## Arabidopsis thaliana At2g40980 (Protein kinase superfamily protein) [Q9SLM4]

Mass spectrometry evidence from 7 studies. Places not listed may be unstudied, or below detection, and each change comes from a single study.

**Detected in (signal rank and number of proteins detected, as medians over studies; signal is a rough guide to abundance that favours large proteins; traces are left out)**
seed — #3700 of 7800 (1 study)
seedling — #3700 of 6400 (2 studies, 3300 to 4000)
root — #3700 of 6200 (2 studies, 3300 to 4200)

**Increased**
Cvi-0 vs Col-0, imbibed seeds, monosomal fraction, in seeds of Arabidopsis thaliana accession Cvi-0 vs seeds of Arabidopsis thaliana accession Col-0: 3.4x (n=3)

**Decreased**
imbibed (48 h) vs after-ripened seeds, monosomal fraction, in seeds of Arabidopsis thaliana accession Col-0: 3.6x (n=3)
imbibed (48 h) vs after-ripened seeds, monosomal fraction, in seeds of Arabidopsis thaliana accession Cvi-0: 3.1x (n=3)

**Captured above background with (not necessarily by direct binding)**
YFP-RH3 pull-down vs untransformed control, Pst DC3000 (HopZ1a) inoculated, in anti-GFP pull-downs from leaves of adult Arabidopsis thaliana plants inoculated with Pseudomonas syringae pv. tomato DC3000 (HopZ1a): quantified only in RH3 HopZ1a (n=3)